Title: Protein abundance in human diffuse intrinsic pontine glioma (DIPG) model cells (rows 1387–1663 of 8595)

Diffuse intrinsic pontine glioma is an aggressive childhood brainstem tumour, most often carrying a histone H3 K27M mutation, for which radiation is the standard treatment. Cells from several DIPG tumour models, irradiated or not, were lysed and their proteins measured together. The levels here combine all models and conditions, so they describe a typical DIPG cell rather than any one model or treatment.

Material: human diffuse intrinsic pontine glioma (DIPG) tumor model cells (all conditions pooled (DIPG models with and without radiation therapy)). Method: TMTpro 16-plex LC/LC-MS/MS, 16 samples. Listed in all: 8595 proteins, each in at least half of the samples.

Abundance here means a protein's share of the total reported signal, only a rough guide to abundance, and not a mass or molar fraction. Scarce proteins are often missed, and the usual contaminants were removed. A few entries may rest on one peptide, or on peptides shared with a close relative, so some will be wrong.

symbol	protein_id	protein	abundance (ppm)
CPT1A	P50416	Carnitine O-palmitoyltransferase 1, liver isoform	97
DPP3	Q9NY33	Dipeptidyl peptidase 3	97
GPX4	P36969	Phospholipid hydroperoxide glutathione peroxidase GPX4	97
LSM4	Q9Y4Z0	U6 snRNA-associated Sm-like protein LSm4	97
CAMK2A	A0A5F9ZH50	Calcium/calmodulin-dependent protein kinase	97
CBS	P35520	Cystathionine beta-synthase	97
CUL2	Q13617	Cullin-2	97
XRCC1	P18887	DNA repair protein XRCC1	97
PPP2R2B	Q00005	Serine/threonine-protein phosphatase 2A 55 kDa regulatory subunit B beta isoform	96
EIF1AY	O14602	Eukaryotic translation initiation factor 1A, Y-chromosomal	96
ITGAV	P06756	Integrin alpha-V	96
IPO4	Q8TEX9	Importin-4	96
CISD2	Q8N5K1	CDGSH iron-sulfur domain-containing protein 2	96
PRPS2	P11908	Ribose-phosphate pyrophosphokinase 2	96
B4DLN1	B4DLN1	cDNA FLJ60124, highly similar to Mitochondrial dicarboxylate carrier	96
SIGMAR1	Q99720	Sigma non-opioid intracellular receptor 1	96
DNAJA2	O60884	DnaJ homolog subfamily A member 2	96
MSI2	Q96DH6	RNA-binding protein Musashi homolog 2	96
PPP2R2D	Q66LE6	Serine/threonine-protein phosphatase 2A 55 kDa regulatory subunit B delta isoform	96
ATP5MJ	P56378	ATP synthase F(0) complex subunit j, mitochondrial	96
LSM14A	Q8ND56	Protein LSM14 homolog A	96
LYPLA2	O95372	Acyl-protein thioesterase 2	96
HDGFL2	Q7Z4V5	Hepatoma-derived growth factor-related protein 2	96
MAP1S	Q66K74	Microtubule-associated protein 1S	96
HMGN1	P05114	Non-histone chromosomal protein HMG-14	96
FXR2_7518068_746aa	FXR2_7518068_746aa		96
B4E1S3	B4E1S3	cDNA FLJ57860, highly similar to Transmembrane protein 109	96
ATP6V1C1	P21283	V-type proton ATPase subunit C 1	96
NDUFB5	O43674	NADH dehydrogenase [ubiquinone] 1 beta subcomplex subunit 5, mitochondrial	95
NAMPT	P43490	Nicotinamide phosphoribosyltransferase	95
PUM2	Q8TB72	Pumilio homolog 2	95
DNM1	Q05193	Dynamin-1	95
ITPR2	Q14571	Inositol 1,4,5-trisphosphate-gated calcium channel ITPR2	95
SPART	Q8N0X7	Spartin	95
NUP155	O75694	Nuclear pore complex protein Nup155	95
VPS35	Q96QK1	Vacuolar protein sorting-associated protein 35	95
CMTR1	Q8N1G2	Cap-specific mRNA (nucleoside-2'-O-)-methyltransferase 1	95
RBM25	P49756	RNA-binding protein 25	95
SLC25A11	Q02978	Mitochondrial 2-oxoglutarate/malate carrier protein	95
A5Y5A3	A5Y5A3	PC1/MRPS28 fusion protein	95
BLMH	Q13867	Bleomycin hydrolase	94
GNAQ	P50148	Guanine nucleotide-binding protein G(q) subunit alpha	94
DNAJC3	Q13217	DnaJ homolog subfamily C member 3	94
AK4	P27144	Adenylate kinase 4, mitochondrial	94
FAF2	Q96CS3	FAS-associated factor 2	94
IKBIP	Q70UQ0	Inhibitor of nuclear factor kappa-B kinase-interacting protein	94
CSTF3	Q12996	Cleavage stimulation factor subunit 3	94
EPN1	Q9Y6I3	Epsin-1	93
XPOT	O43592	Exportin-T	93
SLC16A1	P53985	Monocarboxylate transporter 1	93
COPS6	Q7L5N1	COP9 signalosome complex subunit 6	93
SELENOF	O60613	Selenoprotein F	93
DKFZp434N101	Q9UFY1	Phosphoinositide phospholipase C	93
MOGS	Q13724	Mannosyl-oligosaccharide glucosidase	93
PREPL	Q4J6C6	Prolyl endopeptidase-like	93
HUWE1	Q7Z6Z7	E3 ubiquitin-protein ligase HUWE1	93
ACOX1	Q15067	Peroxisomal acyl-coenzyme A oxidase 1	93
ACP1	P24666	Low molecular weight phosphotyrosine protein phosphatase	93
CYB5B	O43169	Cytochrome b5 type B	93
GNA11	P29992	Guanine nucleotide-binding protein subunit alpha-11	93
PAK2	Q13177	Serine/threonine-protein kinase PAK 2	93
SH3GL2	Q99962	Endophilin-A1	92
ATP2B4	P23634	Plasma membrane calcium-transporting ATPase 4	92
N4BP2	Q86UW6	NEDD4-binding protein 2	92
SDHA	P31040	Succinate dehydrogenase [ubiquinone] flavoprotein subunit, mitochondrial	92
NPTN	Q9Y639	Neuroplastin	92
VTA1	Q9NP79	Vacuolar protein sorting-associated protein VTA1 homolog	92
TOMM20	Q15388	Mitochondrial import receptor subunit TOM20 homolog	92
PUM1	H0YC97	Pumilio homolog 1	91
APEH	P13798	Acylamino-acid-releasing enzyme	91
BDH2	Q9BUT1	Dehydrogenase/reductase SDR family member 6	91
B4DIV0	B4DIV0	cDNA FLJ52546, highly similar to Beta-soluble NSF attachment protein	91
MTREX	P42285	Exosome RNA helicase MTR4	91
DDX6	P26196	Probable ATP-dependent RNA helicase DDX6	91
PAIP1	Q9H074	Polyadenylate-binding protein-interacting protein 1	91
TECR	Q9NZ01	Very-long-chain enoyl-CoA reductase	91
PRCP	P42785	Lysosomal Pro-X carboxypeptidase	91
TARDBP	Q13148	TAR DNA-binding protein 43	91
SMARCC1	Q92922	SWI/SNF complex subunit SMARCC1	91
SNRNP40	Q96DI7	U5 small nuclear ribonucleoprotein 40 kDa protein	91
TRIM25	Q14258	E3 ubiquitin/ISG15 ligase TRIM25	91
BUD31	P41223	Protein BUD31 homolog	91
SEC24C	P53992	Protein transport protein Sec24C	91
ADNP	Q9H2P0	Activity-dependent neuroprotector homeobox protein	91
CDC42	P60953	Cell division control protein 42 homolog	91
B4E1R7	B4E1R7	Calcium-activated neutral proteinase 2	90
MVD	P53602	Diphosphomevalonate decarboxylase	90
TCERG1	O14776	Transcription elongation regulator 1	90
MTAP	Q13126	S-methyl-5'-thioadenosine phosphorylase	90
ATP2B2	Q01814	Plasma membrane calcium-transporting ATPase 2	90
STX12	Q86Y82	Syntaxin-12	90
BAX	Q07812	Apoptosis regulator BAX	90
HPRT1	P00492	Hypoxanthine-guanine phosphoribosyltransferase	90
N4BP2L2	Q92802	NEDD4-binding protein 2-like 2	90
TIMM44	O43615	Mitochondrial import inner membrane translocase subunit TIM44	90
COX7B	P24311	Cytochrome c oxidase subunit 7B, mitochondrial	90
NSUN2	Q08J23	RNA cytosine C(5)-methyltransferase NSUN2	90
CCAR1	Q8IX12	Cell division cycle and apoptosis regulator protein 1	90
UBTF	P17480	Nucleolar transcription factor 1	89
COPS2	P61201	COP9 signalosome complex subunit 2	89
DDX23	Q9BUQ8	Probable ATP-dependent RNA helicase DDX23	89
ZC3H18	Q86VM9	Zinc finger CCCH domain-containing protein 18	89
COPS3	Q9UNS2	COP9 signalosome complex subunit 3	89
NDUFS3	O75489	NADH dehydrogenase [ubiquinone] iron-sulfur protein 3, mitochondrial	89
RANBP2	P49792	E3 SUMO-protein ligase RanBP2	89
AP1B1	Q10567	AP-1 complex subunit beta-1	89
DNM3	Q9UQ16	Dynamin-3	89
HCFC1	P51610	Host cell factor 1	89
RBM17	Q96I25	Splicing factor 45	89
NRAS	P01111	GTPase NRas	89
M6PR	P20645	Cation-dependent mannose-6-phosphate receptor	89
PURB	Q96QR8	Transcriptional regulator protein Pur-beta	89
CYFIP1	Q7L576	Cytoplasmic FMR1-interacting protein 1	89
PDHB	P11177	Pyruvate dehydrogenase E1 component subunit beta, mitochondrial	89
DYNC1LI2	O43237	Cytoplasmic dynein 1 light intermediate chain 2	89
MTPN	P58546	Myotrophin	89
TERF2IP	Q9NYB0	Telomeric repeat-binding factor 2-interacting protein 1	88
CHMP2A	O43633	Charged multivesicular body protein 2a	88
COPE	O14579	Coatomer subunit epsilon	88
NUP205	Q92621	Nuclear pore complex protein Nup205	88
ENOPH1	Q9UHY7	Enolase-phosphatase E1	88
ADSL	P30566	Adenylosuccinate lyase	88
CMBL	Q96DG6	Carboxymethylenebutenolidase homolog	88
G3BP1	Q13283	Ras GTPase-activating protein-binding protein 1	88
TRIP12	Q14669	E3 ubiquitin-protein ligase TRIP12	88
CNPY3	Q9BT09	Protein canopy homolog 3	88
NOMO1	Q15155	BOS complex subunit NOMO1	88
TMA7	Q9Y2S6	Translation machinery-associated protein 7	88
CLCC1	Q96S66	Chloride channel CLIC-like protein 1	88
NOMO2	Q5JPE7	BOS complex subunit NOMO2	88
NUP214	P35658	Nuclear pore complex protein Nup214	88
PNKP	Q96T60	Bifunctional polynucleotide phosphatase/kinase	88
ABCF1	Q8NE71	ATP-binding cassette sub-family F member 1	88
NCLN	Q969V3	BOS complex subunit NCLN	88
OGDH	Q02218	2-oxoglutarate dehydrogenase complex component E1	87
CCDC12	Q8WUD4	Coiled-coil domain-containing protein 12	87
RBM26	Q5T8P6	RNA-binding protein 26	87
DDX18	Q9NVP1	ATP-dependent RNA helicase DDX18	87
NUP62	P37198	Nuclear pore glycoprotein p62	87
ACO1	P21399	Cytoplasmic aconitate hydratase	87
SF3A3	Q12874	Splicing factor 3A subunit 3	87
RPS15	P62841	Small ribosomal subunit protein uS19	87
IFI16	Q16666	Gamma-interferon-inducible protein 16	87
MCAM	P43121	Cell surface glycoprotein MUC18	87
MAT2B	Q9NZL9	Methionine adenosyltransferase 2 subunit beta	87
LETM1	O95202	Mitochondrial proton/calcium exchanger protein	87
VPS4A	Q9UN37	Vacuolar protein sorting-associated protein 4A	87
RPS24	P62847	Small ribosomal subunit protein eS24	86
PICALM	Q13492	Phosphatidylinositol-binding clathrin assembly protein	86
SNX2	O60749	Sorting nexin-2	86
THOP1	P52888	Thimet oligopeptidase	86
SMC3	Q9UQE7	Structural maintenance of chromosomes protein 3	86
THOP1_2785600_709aa	THOP1_2785600_709aa		86
PRPF3	O43395	U4/U6 small nuclear ribonucleoprotein Prp3	86
CRKL	P46109	Crk-like protein	86
RAB6B	Q9NRW1	Ras-related protein Rab-6B	86
RPA2	P15927	Replication protein A 32 kDa subunit	86
PRPF40A	O75400	Pre-mRNA-processing factor 40 homolog A	86
PLOD1	Q02809	Procollagen-lysine,2-oxoglutarate 5-dioxygenase 1	86
UAP1	Q16222	UDP-N-acetylhexosamine pyrophosphorylase	86
HSPA4L	O95757	Heat shock 70 kDa protein 4L	86
PPP2R5D	Q14738	Serine/threonine-protein phosphatase 2A 56 kDa regulatory subunit delta isoform	86
RSF1	Q96T23	Remodeling and spacing factor 1	86
ILKAP	Q9H0C8	Integrin-linked kinase-associated serine/threonine phosphatase 2C	86
PTPN1	P18031	Tyrosine-protein phosphatase non-receptor type 1	86
SYTL1_27678043_66aa	SYTL1_27678043_66aa		86
AP3B1	O00203	AP-3 complex subunit beta-1	86
RHEB	Q15382	GTP-binding protein Rheb	86
CLINT1	Q14677	Clathrin interactor 1	86
SYNM	O15061	Synemin	85
CORO1B	Q9BR76	Coronin-1B	85
USP9X	Q93008	Ubiquitin carboxyl-terminal hydrolase 9X	85
IVD	P26440	Isovaleryl-CoA dehydrogenase, mitochondrial	85
ALDH3A2	P51648	Aldehyde dehydrogenase family 3 member A2	85
CD2BP2	O95400	CD2 antigen cytoplasmic tail-binding protein 2	85
EHD1	Q9H4M9	EH domain-containing protein 1	85
Q59ES3	Q59ES3	Amino acid transporter	85
AFG3L2	Q9Y4W6	Mitochondrial inner membrane m-AAA protease component AFG3L2	85
CEP290	O15078	Centrosomal protein of 290 kDa	85
SORD	Q00796	Sorbitol dehydrogenase	85
RHOB	P62745	Rho-related GTP-binding protein RhoB	85
CLU	P10909	Clusterin	85
MSI1	O43347	RNA-binding protein Musashi homolog 1	85
JPH1	Q9HDC5	Junctophilin-1	84
ELAVL3	Q14576	ELAV-like protein 3	84
MANF	P55145	Mesencephalic astrocyte-derived neurotrophic factor	84
LIPA	P38571	Lysosomal acid lipase/cholesteryl ester hydrolase	84
ECPAS	Q5VYK3	Proteasome adapter and scaffold protein ECM29	84
AIP	D2CVN5	Aryl hydrocarbon receptor-interacting protein AIP722	84
SNX6	Q9UNH7	Sorting nexin-6	84
RNPS1	Q15287	RNA-binding protein with serine-rich domain 1	84
TRNT1	Q96Q11	CCA tRNA nucleotidyltransferase 1, mitochondrial	83
CENPF	P49454	Centromere protein F	83
BAG2	O95816	BAG family molecular chaperone regulator 2	83
TWNK	Q96RR1	Twinkle mtDNA helicase	83
CUL1	Q13616	Cullin-1	83
HM13	Q8TCT9	Signal peptide peptidase	83
SNX12	Q9UMY4	Sorting nexin-12	83
CEP170	Q5SW79	Centrosomal protein of 170 kDa	83
TIPRL	O75663	TIP41-like protein	83
CYFIP2	Q96F07	Cytoplasmic FMR1-interacting protein 2	83
GABARAP	O95166	Gamma-aminobutyric acid receptor-associated protein	83
PPP2R5C	Q13362	Serine/threonine-protein phosphatase 2A 56 kDa regulatory subunit gamma isoform	83
PGP	A6NDG6	Glycerol-3-phosphate phosphatase	83
AP2A1	O95782	AP-2 complex subunit alpha-1	83
GSTM4	Q03013	Glutathione S-transferase Mu 4	83
GNE	Q9Y223	Bifunctional UDP-N-acetylglucosamine 2-epimerase/N-acetylmannosamine kinase	83
CYRIB	Q9NUQ9	CYFIP-related Rac1 interactor B	82
TAGLN3	Q9UI15	Transgelin-3	82
SEC16A	O15027	Protein transport protein Sec16A	82
MOB1A	Q9H8S9	MOB kinase activator 1A	82
NDUFA4	O00483	Cytochrome c oxidase subunit NDUFA4	82
SNAP29	O95721	Synaptosomal-associated protein 29	82
FAM136A	Q96C01	Protein FAM136A	82
ACSS1	Q9NUB1	Acetyl-coenzyme A synthetase 2-like, mitochondrial	82
PRRC2C	Q9Y520	Protein PRRC2C	82
COLGALT2	Q8IYK4	Procollagen galactosyltransferase 2	82
CLIP2	Q9UDT6	CAP-Gly domain-containing linker protein 2	82
B4DIU6	B4DIU6	cDNA FLJ59542, highly similar to Sad1/unc-84-like protein 2	82
TWF2	Q6IBS0	Twinfilin-2	82
UBFD1	O14562	Ubiquitin domain-containing protein UBFD1	82
B4E2A6	B4E2A6	cDNA FLJ55508, highly similar to Sad1/unc-84-like protein 2	81
ALDH5A1	P51649	Succinate-semialdehyde dehydrogenase, mitochondrial	81
TIMM50	Q3ZCQ8	Mitochondrial import inner membrane translocase subunit TIM50	81
RPS27L	Q71UM5	Ribosomal protein eS27-like	81
LAMTOR3	Q9UHA4	Ragulator complex protein LAMTOR3	81
MYBBP1A	Q9BQG0	Myb-binding protein 1A	81
ALDH1A3	P47895	Retinaldehyde dehydrogenase 3	81
SUCLG1	P53597	Succinate--CoA ligase [ADP/GDP-forming] subunit alpha, mitochondrial	81
MACROH2A2	Q9P0M6	Core histone macro-H2A.2	81
SKP1	P63208	S-phase kinase-associated protein 1	81
CDV3	Q9UKY7	Protein CDV3 homolog	81
TRAPPC3	O43617	Trafficking protein particle complex subunit 3	81
TMED7	Q9Y3B3	Transmembrane emp24 domain-containing protein 7	81
PDS5A	Q29RF7	Sister chromatid cohesion protein PDS5 homolog A	81
TMCO1	Q9UM00	Calcium load-activated calcium channel	81
PALM2AKAP2	B1ALY0	PALM2 and AKAP2 fusion	81
MTHFD1L	Q6UB35	Monofunctional C1-tetrahydrofolate synthase, mitochondrial	80
NPM3	O75607	Nucleoplasmin-3	80
LYAR	Q9NX58	Cell growth-regulating nucleolar protein	80
LRP1	Q07954	Prolow-density lipoprotein receptor-related protein 1	80
NHLRC2	Q8NBF2	NHL repeat-containing protein 2	80
AKR7A2	O43488	Aflatoxin B1 aldehyde reductase member 2	80
BOP1	Q14137	Ribosome biogenesis protein BOP1	80
B7Z4Q0	B7Z4Q0	cDNA FLJ55728, highly similar to ADP-ribosylation factor GTPase-activating protein 3	80
RBM3	P98179	RNA-binding protein 3	80
ZNF512	Q96ME7	Zinc finger protein 512	80
GTF2F2	P13984	General transcription factor IIF subunit 2	80
SF3B5	Q9BWJ5	Splicing factor 3B subunit 5	80
ALDH2	P05091	Aldehyde dehydrogenase, mitochondrial	80
C19orf53	Q9UNZ5	Leydig cell tumor 10 kDa protein homolog	80
NRBP1	Q9UHY1	Nuclear receptor-binding protein	80
EHD3	Q9NZN3	EH domain-containing protein 3	80
MAPT	P10636	Microtubule-associated protein tau	80
IGF2R	P11717	Cation-independent mannose-6-phosphate receptor	80
GOT1	P17174	Aspartate aminotransferase, cytoplasmic	80
STAU1	O95793	Double-stranded RNA-binding protein Staufen homolog 1	80
PTPN23	Q9H3S7	Tyrosine-protein phosphatase non-receptor type 23	80
DOCK7	Q96N67	Dedicator of cytokinesis protein 7	80
OSBPL8	Q9BZF1	Oxysterol-binding protein-related protein 8	79
MME	P08473	Neprilysin	79
FGF2	P09038	Fibroblast growth factor 2	79
ARL8A	Q96BM9	ADP-ribosylation factor-like protein 8A	79
PPP1R8	Q12972	Nuclear inhibitor of protein phosphatase 1	79
GRPEL1	Q9HAV7	GrpE protein homolog 1, mitochondrial	79
MAT1A	Q00266	S-adenosylmethionine synthase isoform type-1	79
FTSJ3	Q8IY81	pre-rRNA 2'-O-ribose RNA methyltransferase FTSJ3	79
HDHD5	Q9BXW7	Haloacid dehalogenase-like hydrolase domain-containing 5	79
GLRX3	O76003	Glutaredoxin-3	79
PSMD4	P55036	26S proteasome non-ATPase regulatory subunit 4	79
KLC4	Q9NSK0	Kinesin light chain 4	79
AASDHPPT	Q9NRN7	L-aminoadipate-semialdehyde dehydrogenase-phosphopantetheinyl transferase	79
COLGALT1	Q8NBJ5	Procollagen galactosyltransferase 1	79
GOT2	P00505	Aspartate aminotransferase, mitochondrial	79
RMDN1	Q96DB5	Regulator of microtubule dynamics protein 1	79
AIMP2	Q13155	Aminoacyl tRNA synthase complex-interacting multifunctional protein 2	79
PSMB9	P28065	Proteasome subunit beta type-9	78